== Vit (Vitrin), Mus musculus ==

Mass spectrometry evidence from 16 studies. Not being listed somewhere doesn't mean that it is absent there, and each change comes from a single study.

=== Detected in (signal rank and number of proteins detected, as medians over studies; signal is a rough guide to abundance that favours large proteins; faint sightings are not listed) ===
tendon | rank 740 of 3000 (2 studies, 680 to 790)
lens | rank 1100 of 3100 (2 studies)
nucleus pulposus | rank 1500 of 4300 (1 study)
thoracic aorta | rank 2800 of 7900 (1 study)
muscle-tendon junction | rank 2400 of 3400 (1 study)
paw skin | rank 3900 of 6900 (2 studies, 3200 to 4500)
sciatic nerve | rank 4100 of 7100 (2 studies, 3600 to 4600)
retina | rank 4000 of 6900 (2 studies, 4000 to 4100)

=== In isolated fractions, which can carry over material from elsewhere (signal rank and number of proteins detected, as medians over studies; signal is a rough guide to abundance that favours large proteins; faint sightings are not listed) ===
tail tendon, soluble fraction | rank 590 of 2600 (1 study)

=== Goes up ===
8 weeks high-fat diet vs 8 weeks regular chow, in epididymal visceral white adipose tissue of mice: quantified only in HFD 8 wk (n=5)
4 weeks high-fat diet then 4 weeks chow vs 8 weeks regular chow, in epididymal visceral white adipose tissue of mice: quantified only in HFD then chow (n=5)
liver-specific Uox knockout vs control, in kidney of mice with hepatocyte-specific Uox deletion and control mice: 1.6x (n=6)
postnatal day 1 vs embryonic day 15.5, wild type, in whole lenses of postnatal day 1 C57BL/6J mice vs whole lenses of embryonic day 15.5 C57BL/6J mice: 1.4x (n=3)

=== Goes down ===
angiotensin II infusion vs no angiotensin II, in control mice, in whole aorta of Srf-floxed mice treated with tamoxifen: 1.7x (n=6)
14-week-old vs 4-week-old females, in sciatic nerve of C57BL/6J mice: 1.7x (n=3)
smooth muscle-specific LRP1 knockout vs wild type, in superior mesenteric artery of 14-week-old mice: quantified only in wild type (n=4)
oim/oim vs wild type, C57BL/6J background, in tail tendon of 18-week-old female C57BL/6J mice, high-salt and SDS extract fraction: 3x (n=3)

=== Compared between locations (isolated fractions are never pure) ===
tendon vs muscle-tendon junction, in soleus muscle of mice, dissected into parts: 8.5x higher (n=4)